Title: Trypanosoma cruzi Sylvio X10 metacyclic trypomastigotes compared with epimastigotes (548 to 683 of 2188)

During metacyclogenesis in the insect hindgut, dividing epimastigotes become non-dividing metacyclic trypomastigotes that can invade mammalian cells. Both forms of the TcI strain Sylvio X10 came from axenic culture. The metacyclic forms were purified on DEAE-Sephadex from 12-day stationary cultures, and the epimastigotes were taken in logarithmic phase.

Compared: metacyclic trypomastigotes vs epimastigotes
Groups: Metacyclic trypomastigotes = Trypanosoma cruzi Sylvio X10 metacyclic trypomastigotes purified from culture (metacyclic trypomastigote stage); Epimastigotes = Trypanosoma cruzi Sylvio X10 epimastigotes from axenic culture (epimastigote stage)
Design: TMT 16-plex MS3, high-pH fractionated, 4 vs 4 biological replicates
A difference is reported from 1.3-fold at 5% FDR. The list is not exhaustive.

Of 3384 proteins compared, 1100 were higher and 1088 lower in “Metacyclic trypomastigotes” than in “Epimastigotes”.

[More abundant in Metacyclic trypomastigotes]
{"gene_name": "TCDM_02662", "description": "Leucine-rich repeat protein (LRRP)", "factor": "3×", "same_direction_in": "4/4"}
{"gene_name": "Tc00.1047053507649.10", "description": "Radial spoke protein RSP9", "factor": "3×", "same_direction_in": "4/4"}
{"gene_name": "TCDM_00002", "description": "Uncharacterized protein", "factor": "3×", "same_direction_in": "4/4"}
{"gene_name": "C3747_6g520", "description": "DNA-(apurinic or apyrimidinic site) endonuclease", "factor": "3×", "same_direction_in": "4/4"}
{"gene_name": "MOQ_000380", "description": "Aspartate aminotransferase, mitochondrial, putative", "factor": "3×", "same_direction_in": "4/4"}
{"gene_name": "C4B63_128g42", "description": "Putative paraflagellar rod component par4", "factor": "3×", "same_direction_in": "4/4"}
{"gene_name": "C3747_1g1744c", "description": "c-Myc-binding protein", "factor": "3×", "same_direction_in": "4/4"}
{"gene_name": "Tc00.1047053510073.50", "description": "Elongation factor 1-gamma (EF-1-gamma), putative", "factor": "3×", "same_direction_in": "4/4"}
{"gene_name": "C4B63_21g60", "description": "Uncharacterized protein", "factor": "3×", "same_direction_in": "4/4"}
{"gene_name": "TCDM_04102", "description": "AAA+ ATPase domain-containing protein", "factor": "3×", "same_direction_in": "4/4"}
{"gene_name": "C4B63_40g130", "description": "CCDC81 HU domain-containing protein", "factor": "3×", "same_direction_in": "4/4"}
{"gene_name": "A0A6B7FQF0", "description": "Phosphodiesterase", "factor": "2.9×", "same_direction_in": "4/4"}
{"gene_name": "TCDM_13774", "description": "Uncharacterized protein", "factor": "2.9×", "same_direction_in": "4/4"}
{"gene_name": "C4B63_83g76", "description": "Putative Isoprenylcysteine alpha-carbonyl methylesterase", "factor": "2.9×", "same_direction_in": "4/4"}
{"gene_name": "TCDM_08190", "description": "Uncharacterized protein", "factor": "2.9×", "same_direction_in": "4/4"}
{"gene_name": "MOQ_002648", "description": "Uracil phosphoribosyltransferase, putative", "factor": "2.9×", "same_direction_in": "4/4"}
{"gene_name": "Tc00.1047053508723.24", "description": "J domain-containing protein", "factor": "2.9×", "same_direction_in": "4/4"}
{"gene_name": "C4B63_97g25", "description": "EF-hand domain-containing protein", "factor": "2.9×", "same_direction_in": "4/4"}
{"gene_name": "Tc00.1047053506779.60", "description": "DNA-direcetd RNA polymerase II, subunit 9, putative", "factor": "2.9×", "same_direction_in": "4/4"}
{"gene_name": "TCDM_07917", "description": "Fibronectin type-III domain-containing protein", "factor": "2.9×", "same_direction_in": "4/4"}
{"gene_name": "TCDM_05477", "description": "Adenylate kinase", "factor": "2.9×", "same_direction_in": "4/4"}
{"gene_name": "C4B63_84g74", "description": "Uncharacterized protein", "factor": "2.9×", "same_direction_in": "4/4"}
{"gene_name": "C4B63_28g54", "description": "Dynein intermediate chain 1, axonemal", "factor": "2.9×", "same_direction_in": "4/4"}
{"gene_name": "C3747_1g471", "description": "Radial spoke head protein 9 homolog", "factor": "2.9×", "same_direction_in": "4/4"}
{"gene_name": "TCDM_03843", "description": "Cyclophilin", "factor": "2.9×", "same_direction_in": "4/4"}
{"gene_name": "C4B63_51g174", "description": "Flagellar radial spoke protein 4/6", "factor": "2.9×", "same_direction_in": "4/4"}
{"gene_name": "C4B63_144g28", "description": "BSD domain-containing protein", "factor": "2.9×", "same_direction_in": "4/4"}
{"gene_name": "Tc00.1047053506201.70", "description": "Serine/threonine-protein phosphatase", "factor": "2.9×", "same_direction_in": "4/4"}
{"gene_name": "C3747_36g722c", "description": "Succinate dehydrogenase subunit", "factor": "2.8×", "same_direction_in": "4/4"}
{"gene_name": "Tc00.1047053506195.160", "description": "DUF1935 domain-containing protein", "factor": "2.8×", "same_direction_in": "4/4"}
{"gene_name": "Tc00.1047053510575.20", "description": "Uncharacterized protein", "factor": "2.8×", "same_direction_in": "4/4"}
{"gene_name": "TCDM_06634", "description": "Dynein heavy chain", "factor": "2.8×", "same_direction_in": "4/4"}
{"gene_name": "MOQ_005557", "description": "Paraflagellar rod component, putative", "factor": "2.8×", "same_direction_in": "4/4"}
{"gene_name": "C4B63_2g335", "description": "Uncharacterized protein", "factor": "2.8×", "same_direction_in": "4/4"}
{"gene_name": "ECC02_004614", "description": "Cleavage and polyadenylation specificity factor subunit 5", "factor": "2.8×", "same_direction_in": "4/4"}
{"gene_name": "C4B63_17g84", "description": "Calpain catalytic domain-containing protein", "factor": "2.8×", "same_direction_in": "4/4"}
{"gene_name": "TCDM_07694", "description": "Uncharacterized protein", "factor": "2.8×", "same_direction_in": "4/4"}
{"gene_name": "Tc00.1047053508533.40", "description": "Ecotin-like protein 2", "factor": "2.8×", "same_direction_in": "4/4"}
{"gene_name": "TCDM_05559", "description": "Coiled-coil domain-containing protein 39", "factor": "2.8×", "same_direction_in": "4/4"}
{"gene_name": "Tc00.1047053508173.100", "description": "Monooxygenase, putative", "factor": "2.8×", "same_direction_in": "4/4"}
{"gene_name": "C3747_89g850c", "description": "Small nuclear ribonucleoprotein E", "factor": "2.8×", "same_direction_in": "4/4"}
{"gene_name": "Tc00.1047053505163.60", "description": "Rho termination factor N-terminal domain-containing protein", "factor": "2.8×", "same_direction_in": "4/4"}
{"gene_name": "C4B63_6g487", "description": "Uncharacterized protein", "factor": "2.8×", "same_direction_in": "4/4"}
{"gene_name": "TCDM_00584", "description": "Phosphatidylinositol-4-phosphate 5-kinase", "factor": "2.8×", "same_direction_in": "4/4"}
{"gene_name": "TCDM_03810", "description": "Leucine-rich repeat protein", "factor": "2.8×", "same_direction_in": "4/4"}
{"gene_name": "Q8MZQ5", "description": "Gp72 protein", "factor": "2.8×", "same_direction_in": "4/4"}
{"gene_name": "C4B63_328g10", "description": "Putative multidrug resistance protein E", "factor": "2.8×", "same_direction_in": "4/4"}
{"gene_name": "C4B63_45g121", "description": "Putative 6-phosphofructo-2-kinase/fructose-2,6-biphosphatase", "factor": "2.8×", "same_direction_in": "4/4"}
{"gene_name": "Tc00.1047053510301.30", "description": "Uncharacterized protein", "factor": "2.8×", "same_direction_in": "4/4"}
{"gene_name": "C4B63_17g195", "description": "Putative cop-coated vesicle membrane protein p24", "factor": "2.8×", "same_direction_in": "4/4"}
{"gene_name": "TCDM_00874", "description": "fumarate hydratase", "factor": "2.8×", "same_direction_in": "4/4"}
{"gene_name": "TCDM_02086", "description": "Calmodulin", "factor": "2.8×", "same_direction_in": "4/4"}
{"gene_name": "C4B63_212g24", "description": "EF-hand domain-containing protein", "factor": "2.8×", "same_direction_in": "4/4"}
{"gene_name": "C3747_15g225", "description": "Vacuolar import/degradation Vid27 C-terminal domain-containing protein", "factor": "2.7×", "same_direction_in": "4/4"}
{"gene_name": "C3747_47g239", "description": "Uncharacterized protein", "factor": "2.7×", "same_direction_in": "4/4"}
{"gene_name": "TCDM_01139", "description": "Dynein heavy chain", "factor": "2.7×", "same_direction_in": "4/4"}
{"gene_name": "ECC02_006587", "description": "Adenosine monophosphate deaminase", "factor": "2.7×", "same_direction_in": "4/4"}
{"gene_name": "TCDM_09288", "description": "Microtubule-associated protein", "factor": "2.7×", "same_direction_in": "4/4"}
{"gene_name": "TCDM_01392", "description": "Calpain-like cysteine peptidase", "factor": "2.7×", "same_direction_in": "4/4"}
{"gene_name": "TCDM_11671", "description": "Uncharacterized protein", "factor": "2.7×", "same_direction_in": "4/4"}
{"gene_name": "C4B63_9g494", "description": "NADH-cytochrome b5 reductase", "factor": "2.7×", "same_direction_in": "4/4"}
{"gene_name": "C4B63_95g19", "description": "Putative AMP deaminase", "factor": "2.7×", "same_direction_in": "4/4"}
{"gene_name": "TCDM_08288", "description": "Dipeptidyl-peptidase 8-like serine peptidase", "factor": "2.7×", "same_direction_in": "4/4"}
{"gene_name": "C4B63_303g6", "description": "Histone H2B", "factor": "2.7×", "same_direction_in": "4/4"}
{"gene_name": "TCDM_01061", "description": "Metal-binding domain-containing protein", "factor": "2.7×", "same_direction_in": "4/4"}
{"gene_name": "TCDM_04579", "description": "Dynein heavy chain", "factor": "2.7×", "same_direction_in": "4/4"}
{"gene_name": "MOQ_001192", "description": "Proteasome subunit beta", "factor": "2.7×", "same_direction_in": "4/4"}
{"gene_name": "C4B63_10g116", "description": "Flagellar Member 6", "factor": "2.7×", "same_direction_in": "4/4"}

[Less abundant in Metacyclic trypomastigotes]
{"symbol": "C3747_73g316c", "protein": "Putative ribosomal protein L24", "factor": "2.8×", "same_direction_in": "4/4"}
{"symbol": "C4B63_61g96", "protein": "J domain-containing protein", "factor": "2.7×", "same_direction_in": "4/4"}
{"symbol": "C4B63_42g224", "protein": "SUN domain-containing protein", "factor": "2.7×", "same_direction_in": "4/4"}
{"symbol": "TCDM_00053", "protein": "Uncharacterized protein", "factor": "2.7×", "same_direction_in": "4/4"}
{"symbol": "TCDM_00135", "protein": "CRAL-TRIO domain-containing protein", "factor": "2.7×", "same_direction_in": "4/4"}
{"symbol": "TCDM_07866", "protein": "Cilia- and flagella-associated protein 157", "factor": "2.7×", "same_direction_in": "4/4"}
{"symbol": "C3747_15g227", "protein": "Proteasome activator complex subunit 4 C-terminal domain-containing protein", "factor": "2.7×", "same_direction_in": "4/4"}
{"symbol": "Tc00.1047053410923.20", "protein": "Retrotransposon hot spot (RHS) protein, putative", "factor": "2.7×", "same_direction_in": "4/4"}
{"symbol": "TCDM_00707", "protein": "Lanosterol 14-alpha-demethylase", "factor": "2.7×", "same_direction_in": "4/4"}
{"symbol": "C4B63_13g189", "protein": "Putative ubiquitin-like protein", "factor": "2.7×", "same_direction_in": "4/4"}
{"symbol": "TCDM_05371", "protein": "Signal recognition particle subunit SRP72", "factor": "2.7×", "same_direction_in": "4/4"}
{"symbol": "C4B63_123g35", "protein": "HEAT repeat-containing protein 1", "factor": "2.7×", "same_direction_in": "4/4"}
{"symbol": "C3747_92g78", "protein": "Uncharacterized protein", "factor": "2.7×", "same_direction_in": "4/4"}
{"symbol": "C3747_36g159", "protein": "Putative prefoldin subunit", "factor": "2.7×", "same_direction_in": "4/4"}
{"symbol": "Tc00.1047053506315.20", "protein": "Uncharacterized protein", "factor": "2.7×", "same_direction_in": "4/4"}
{"symbol": "TCDM_05104", "protein": "UDP-GlcNAc:polypeptide N-acetylglucosaminyltransferase", "factor": "2.7×", "same_direction_in": "4/4"}
{"symbol": "C3747_199g4", "protein": "Putative cation-transporting ATPase", "factor": "2.7×", "same_direction_in": "4/4"}
{"symbol": "C4B63_2g517", "protein": "60S acidic ribosomal protein P0", "factor": "2.7×", "same_direction_in": "4/4"}
{"symbol": "C4B63_4g513", "protein": "Target of rapamycin complex subunit LST8", "factor": "2.7×", "same_direction_in": "4/4"}
{"symbol": "TCDM_08806", "protein": "Uncharacterized protein", "factor": "2.7×", "same_direction_in": "4/4"}
{"symbol": "TCDM_00682", "protein": "Sister chromatid cohesion protein", "factor": "2.7×", "same_direction_in": "4/4"}
{"symbol": "C4B63_54g80", "protein": "Uncharacterized protein", "factor": "2.7×", "same_direction_in": "4/4"}
{"symbol": "TCDM_11776", "protein": "Uncharacterized protein", "factor": "2.7×", "same_direction_in": "4/4"}
{"symbol": "C4B63_49g179", "protein": "Uncharacterized protein", "factor": "2.7×", "same_direction_in": "4/4"}
{"symbol": "C3747_155g32", "protein": "RNA-binding protein NOB1", "factor": "2.7×", "same_direction_in": "4/4"}
{"symbol": "C3747_73g169", "protein": "Putative TPR-repeat-containing chaperone protein DNAJ", "factor": "2.7×", "same_direction_in": "4/4"}
{"symbol": "C4B63_14g218", "protein": "Pentacotripeptide-repeat region of PRORP domain-containing protein", "factor": "2.7×", "same_direction_in": "4/4"}
{"symbol": "C3747_43g99", "protein": "Putative transcription modulator/accessory protein", "factor": "2.7×", "same_direction_in": "4/4"}
{"symbol": "Tc00.1047053508689.20", "protein": "RRM domain-containing protein", "factor": "2.7×", "same_direction_in": "4/4"}
{"symbol": "p23B", "protein": "p23B protein", "factor": "2.7×", "same_direction_in": "4/4"}
{"symbol": "C3747_28g227", "protein": "Aldehyde dehydrogenase", "factor": "2.6×", "same_direction_in": "4/4"}
{"symbol": "TCDM_04247", "protein": "Peroxisomal membrane protein PEX14", "factor": "2.6×", "same_direction_in": "4/4"}
{"symbol": "C4B63_30g291", "protein": "Putative retrotransposon hot spot (RHS) protein", "factor": "2.6×", "same_direction_in": "4/4"}
{"symbol": "C3747_33g123", "protein": "tRNA (adenine(58)-N(1))-methyltransferase non-catalytic subunit TRM6", "factor": "2.6×", "same_direction_in": "4/4"}
{"symbol": "C3747_159g77", "protein": "Opioid growth factor receptor (OGFr) conserved domain-containing protein", "factor": "2.6×", "same_direction_in": "4/4"}
{"symbol": "Tc00.1047053511293.50", "protein": "Kinesin, putative", "factor": "2.6×", "same_direction_in": "4/4"}
{"symbol": "TCDM_02993", "protein": "C3H1-type domain-containing protein", "factor": "2.6×", "same_direction_in": "4/4"}
{"symbol": "C4B63_220g13", "protein": "Peptidyl-prolyl cis-trans isomerase", "factor": "2.6×", "same_direction_in": "4/4"}
{"symbol": "C4B63_22g68", "protein": "Putative rRNA biogenesis protein", "factor": "2.6×", "same_direction_in": "4/4"}
{"symbol": "Tc00.1047053509207.40", "protein": "Tripartite attachment complex protein 102", "factor": "2.6×", "same_direction_in": "4/4"}
{"symbol": "Tc00.1047053506263.10", "protein": "D-isomer specific 2-hydroxyacid dehydrogenase-protein, putative", "factor": "2.6×", "same_direction_in": "4/4"}
{"symbol": "C3747_33g216", "protein": "Uncharacterized protein", "factor": "2.6×", "same_direction_in": "4/4"}
{"symbol": "C4B63_14g188", "protein": "Uncharacterized protein", "factor": "2.6×", "same_direction_in": "4/4"}
{"symbol": "Tc00.1047053511015.20", "protein": "Ribosomal protein S29, putative", "factor": "2.6×", "same_direction_in": "4/4"}
{"symbol": "C4B63_7g282", "protein": "RNA helicase", "factor": "2.6×", "same_direction_in": "4/4"}
{"symbol": "TCDM_07535", "protein": "Uncharacterized protein", "factor": "2.6×", "same_direction_in": "4/4"}
{"symbol": "P26795", "protein": "Large ribosomal subunit protein P2-B", "factor": "2.6×", "same_direction_in": "4/4"}
{"symbol": "Tc00.1047053506753.180", "protein": "Uncharacterized protein", "factor": "2.6×", "same_direction_in": "4/4"}
{"symbol": "C4B63_19g220", "protein": "Putative calpain-like cysteine peptidase", "factor": "2.6×", "same_direction_in": "4/4"}
{"symbol": "C3747_11g357", "protein": "Uncharacterized protein", "factor": "2.6×", "same_direction_in": "4/4"}
{"symbol": "C3747_1g429", "protein": "HIT-type domain-containing protein", "factor": "2.6×", "same_direction_in": "4/4"}
{"symbol": "C3747_19g192", "protein": "Putative mitochondrial RNA binding complex 1 subunit", "factor": "2.6×", "same_direction_in": "4/4"}
{"symbol": "TCDM_10373", "protein": "Chromosome partition protein Smc", "factor": "2.5×", "same_direction_in": "4/4"}
{"symbol": "Tc00.1047053508593.110", "protein": "Arginine N-methyltransferase, putative", "factor": "2.5×", "same_direction_in": "4/4"}
{"symbol": "C4B63_54g78", "protein": "Uncharacterized protein", "factor": "2.5×", "same_direction_in": "4/4"}
{"symbol": "TCDM_03952", "protein": "Uncharacterized protein", "factor": "2.5×", "same_direction_in": "4/4"}
{"symbol": "Tc00.1047053504181.20", "protein": "40S ribosomal protein S23, putative", "factor": "2.5×", "same_direction_in": "4/4"}
{"symbol": "Tc00.1047053508625.150", "protein": "L-ribulokinase, putative", "factor": "2.5×", "same_direction_in": "4/4"}
{"symbol": "C4B63_44g211", "protein": "Mevalonate kinase", "factor": "2.5×", "same_direction_in": "4/4"}
{"symbol": "Tc00.1047053507035.120", "protein": "Uncharacterized protein", "factor": "2.5×", "same_direction_in": "4/4"}
{"symbol": "Tc00.1047053506247.30", "protein": "RNA editing complex protein MP63, putative", "factor": "2.5×", "same_direction_in": "4/4"}
{"symbol": "TCDM_08436", "protein": "Peroxisome targeting signal 1 receptor", "factor": "2.5×", "same_direction_in": "4/4"}
{"symbol": "C3747_18g1042c", "protein": "Putative 40S ribosomal protein S27", "factor": "2.5×", "same_direction_in": "4/4"}
{"symbol": "ECC02_006641", "protein": "nicotinamidase", "factor": "2.5×", "same_direction_in": "4/4"}
{"symbol": "C3747_19g126", "protein": "Putative NADH dehydrogenase", "factor": "2.5×", "same_direction_in": "4/4"}
{"symbol": "C4B63_27g230", "protein": "Uncharacterized protein", "factor": "2.5×", "same_direction_in": "4/4"}
{"symbol": "TCDM_07356", "protein": "Uncharacterized protein", "factor": "2.5×", "same_direction_in": "4/4"}
{"symbol": "C4B63_44g118", "protein": "Uncharacterized protein", "factor": "2.5×", "same_direction_in": "4/4"}